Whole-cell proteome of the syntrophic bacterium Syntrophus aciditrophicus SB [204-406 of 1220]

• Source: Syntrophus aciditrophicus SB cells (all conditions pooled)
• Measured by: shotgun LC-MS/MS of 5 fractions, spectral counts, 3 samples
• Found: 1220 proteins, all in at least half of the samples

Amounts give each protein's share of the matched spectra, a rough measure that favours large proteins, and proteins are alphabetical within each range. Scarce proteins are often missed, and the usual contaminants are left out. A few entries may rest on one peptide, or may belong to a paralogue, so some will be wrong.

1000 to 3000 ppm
• argH Argininosuccinate lyase
• bamD Outer membrane protein assembly factor BamD
• cysS Cysteine--tRNA ligase
• fbp Fructose-1,6-bisphosphatase class 1
• fusA2 Elongation factor G 2
• gatB1 Aspartyl/glutamyl-tRNA(Asn/Gln) amidotransferase subunit B 1
• glyQ Glycine--tRNA ligase alpha subunit
• lepA Elongation factor 4
• lysA Diaminopimelate decarboxylase
• murC UDP-N-acetylmuramate--L-alanine ligase
• nusA Transcription termination/antitermination protein NusA
• proB Glutamate 5-kinase
• proC Pyrroline-5-carboxylate reductase
• purL Phosphoribosylformylglycinamidine synthase subunit PurL
• recA Protein RecA
• rplC Large ribosomal subunit protein uL3
• rplD Large ribosomal subunit protein uL4
• rplR Large ribosomal subunit protein uL18
• rpsC Small ribosomal subunit protein uS3
• rpsE Small ribosomal subunit protein uS5
• rpsG Small ribosomal subunit protein uS7
• rpsM Small ribosomal subunit protein uS13
• secY Protein translocase subunit SecY
• SYNAS_03440 CinA-like protein
• SYN_00178 Superfamily II DNA and RNA helicases
• SYN_00194 Periplasmic protease
• SYN_00202 Hypothetical exported protein
• SYN_00256 Methyl-viologen-reducing hydrogenase, delta subunit
• SYN_00260 4Fe-4S protein
• SYN_00370 Benzoyl-CoA reductase/2-hydroxyglutaryl-CoA dehydratase subunit, BcrC/BadD/HgdB
• SYN_00426 Adenylosuccinate lyase
• SYN_00557 Aldolase
• SYN_00569 Predicted ATPase protein with chaperone activity
• SYN_00602 Formate dehydrogenase major subunit
• SYN_00607 Flavodoxin oxidoreductase
• SYN_00646 Acetyl-CoA synthetase (NDP-forming) beta subunit
• SYN_00674 ATPase
• SYN_00781 Hypothetical exported protein
• SYN_00868 Glycosyltransferase involved in cell wall biogenesis
• SYN_00894 Chaperone protein
• SYN_00904 GTP pyrophosphokinase / guanosine-3',5'-bis(Diphosphate) 3'-pyrophosphohydrolase
• SYN_00931 Integrin-like repeat protein
• SYN_00938 Phosphomannomutase
• SYN_01015 Single-stranded nucleic acid binding domain
• SYN_01028 Bacterial regulatory protein, LuxR family
• SYN_01041 Pyruvate carboxylase biotin carboxylase subunit
• SYN_01064 Outer membrane protein
• SYN_01167 (S)-2-hydroxy-acid oxidase chain D
• SYN_01236 Methyl-accepting chemotaxis protein
• SYN_01343 Phosphoglucomutase
• SYN_01398 Methylmalonyl-CoA decarboxylase, alpha-subunit
• SYN_01441 Pyridine nucleotide oxidoreductase
• SYN_01443 Hypothetical cytosolic protein
• SYN_01492 Flp pilus assembly protein, secretin
• SYN_01539 Universal stress protein family
• SYN_01709 Ketol-acid reductoisomerase (NADP(+))
• SYN_01710 Acetolactate synthase small subunit
• SYN_01712 Acetolactate synthase small subunit
• SYN_02034 Hypothetical cytosolic protein
• SYN_02066 HlyD family secretion protein
• SYN_02177 Coenzyme A biosynthesis bifunctional protein CoaBC
• SYN_02222 Nickel-dependent hydrogenase
• SYN_02267 Delta-aminolevulinic acid dehydratase
• SYN_02572 MoxR-like ATPase with AAA domain
• SYN_02699 Aspartate aminotransferase
• SYN_02705 Site-determining protein
• SYN_02849 Tetratricopeptide repeat domain
• SYN_02937 Aminotransferase
• SYN_03128 Long-chain-fatty-acid--CoA ligase
• thiC Phosphomethylpyrimidine synthase
• tyrS Tyrosine--tRNA ligase

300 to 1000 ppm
• argB Acetylglutamate kinase
• argD Acetylornithine aminotransferase
• argJ Arginine biosynthesis bifunctional protein ArgJ
• argS Arginine--tRNA ligase
• aroD 3-dehydroquinate dehydratase
• aspS1 Aspartate--tRNA(Asp/Asn) ligase 1
• coaD Phosphopantetheine adenylyltransferase
• dapA 4-hydroxy-tetrahydrodipicolinate synthase
• ftsZ Cell division protein FtsZ
• gmd GDP-mannose 4,6-dehydratase
• hisD Histidinol dehydrogenase
• hpf Ribosome hibernation promoting factor
• ligA DNA ligase
• lysS Lysine--tRNA ligase
• pepA Probable cytosol aminopeptidase
• pfkA ATP-dependent 6-phosphofructokinase
• pyrE Orotate phosphoribosyltransferase
• ribBA Riboflavin biosynthesis protein RibBA
• ribH 6,7-dimethyl-8-ribityllumazine synthase
• rplF Large ribosomal subunit protein uL6
• rplK Large ribosomal subunit protein uL11
• rplN Large ribosomal subunit protein uL14
• rplO Large ribosomal subunit protein uL15
• rplQ Large ribosomal subunit protein bL17
• rplS Large ribosomal subunit protein bL19
• rplT Large ribosomal subunit protein bL20
• rplU Large ribosomal subunit protein bL21
• rplW Large ribosomal subunit protein uL23
• rplY Large ribosomal subunit protein bL25
• rpsL Small ribosomal subunit protein uS12
• surE 5'-nucleotidase SurE
• SYN_00005 GTPase dynamin-related
• SYN_00049 Acetyl-CoA synthetase beta subunit
• SYN_00056 ABC-type phosphate transport system, periplasmic component
• SYN_00096 Hypothetical cytosolic protein
• SYN_00124 Phosphoserine aminotransferase
• SYN_00125 Pili retraction protein
• SYN_00151 2Fe-2S iron-sulfur cluster domain with dehydrogenase
• SYN_00154 Pyruvate:ferredoxin oxidoreductase beta subunit
• SYN_00229 Anti-sigma factor antagonist
• SYN_00255 Hypothetical cytosolic protein
• SYN_00295 Glycogen debranching enzyme/alpha-amylase
• SYN_00372 SAM-dependent methyltransferases
• SYN_00385 Hypothetical exported protein
• SYN_00467 Hypothetical cytosolic protein
• SYN_00469 Rubrerythrin
• SYN_00511 Flavoprotein A
• SYN_00524 Type II restriction enzyme, methylase
• SYN_00574 cAMP-dependent transcriptional regulator
• SYN_00578 Riboflavin biosynthesis protein RibD
• SYN_00592 Hypothetical membrane protein
• SYN_00726 UspA family domain-containing protein
• SYN_00762 Hypothetical membrane protein
• SYN_00867 Glycosyltransferase involved in cell wall biogenesis
• SYN_00877 Glycogen synthase
• SYN_00890 Homoserine dehydrogenase
• SYN_00891 Phosphoglycerate mutase
• SYN_00893 Membrane bound protein mediates protein-protein interactions
• SYN_00907 Amidophosphoribosyltransferase
• SYN_00947 Organic solvent tolerance protein
• SYN_01027 Hypothetical exported protein
• SYN_01031 mannose-1-phosphate guanylyltransferase
• SYN_01065 Hypothetical exported protein
• SYN_01071 Cysteine desulfurase / selenocysteine lyase
• SYN_01072 Hypothetical cytosolic protein
• SYN_01077 Histidine kinase
• SYN_01094 Signal transduction histidine kinase
• SYN_01124 UDP-glucose 6-dehydrogenase
• SYN_01166 Fe-S oxidoreductase
• SYN_01170 Hypothetical cytosolic protein
• SYN_01185 Iron-sulfur cluster carrier protein
• SYN_01188 Dinitrogenase iron-molybdenum cofactor protein
• SYN_01196 Acetolactate synthase small subunit
• SYN_01225 Sulfite reductase, assimilatory-type
• SYN_01231 Cytidylate kinase
• SYN_01240 Pyruvate formate-lyase activating enzyme
• SYN_01264 ABC-type transport system involved in resistance to organic solvents, periplasmic component
• SYN_01287 Hydroxyacylglutathione hydrolase
• SYN_01299 Prephenate dehydratase
• SYN_01300 3-deoxy-D-arabino-heptulosonate 7-phosphate (DAHP) synthase
• SYN_01355 Fe-S oxidoreductase
• SYN_01361 Hypothetical cytosolic protein
• SYN_01409 Aconitate hydratase
• SYN_01418 LysM domain protein
• SYN_01437 Cold shock protein
• SYN_01447 Transketolase
• SYN_01449 Hypothetical membrane protein
• SYN_01461 Periplasmic component of efflux system
• SYN_01566 NAD-dependent oxidoreductase
• SYN_01576 Activator of 2-hydroxyglutaryl-CoA dehydratase
• SYN_01682 Hypothetical cytosolic protein
• SYN_01693 Acyl carrier protein
• SYN_01802 Coproporphyrinogen oxidase (NAD)
• SYN_01852 Snf2-related protein with C-terminal Helicase
• SYN_01940 Phospho-2-dehydro-3-deoxyheptanoate aldolase
• SYN_02005 Response regulator protein with GGDEF domain
• SYN_02036 von Willebrand factor type A like domain
• SYN_02067 Hypothetical exported protein
• SYN_02068 Paraquat-inducible protein B
• SYN_02086 Phosphoenolpyruvate carboxykinase (ATP)
• SYN_02137 Formate dehydrogenase, iron-sulfur subunit
• SYN_02138 Formate dehydrogenase
• SYN_02165 Transaldolase
• SYN_02193 Hypothetical cytosolic protein
• SYN_02224 ABC-type phosphate transport system, ATPase component
• SYN_02249 Hypothetical exported protein
• SYN_02251 Hydrolase of the HD superfamily
• SYN_02361 HD-GYP domain protein
• SYN_02396 Catalase
• SYN_02446 Glycerol-3-phosphate dehydrogenase
• SYN_02453 Hypothetical membrane protein
• SYN_02504 Membrane-bound lytic murein transglycosylase A
• SYN_02523 Rubrerythrin
• SYN_02544 Universal stress protein family
• SYN_02546 Outer membrane protein
• SYN_02641 2,3-bisphosphoglycerate-independent phosphoglycerate mutase 1
• SYN_02712 Hypothetical membrane protein
• SYN_02719 Flavin-nucleotide-binding protein structurally related to pyridoxine 5'-phosphate oxidase
• SYN_02726 Adenine deaminase
• SYN_02756 ATP-dependent protease La
• SYN_02859 DNA-binding protein HU
• SYN_02870 Histone deacetylase domain protein
• SYN_02875 Carbonic anhydrase
• SYN_02915 Hypothetical cytosolic protein
• SYN_03141 Peptidylprolyl isomerase
• SYN_03200 Integration host factor beta-subunit
• SYN_03206 ABC transporter ATP-binding protein
• SYN_03640 Hypothetical exported protein
• tolB Tol-Pal system protein TolB
• trpA Tryptophan synthase alpha chain
• tsf Elongation factor Ts
• uvrA UvrABC system protein A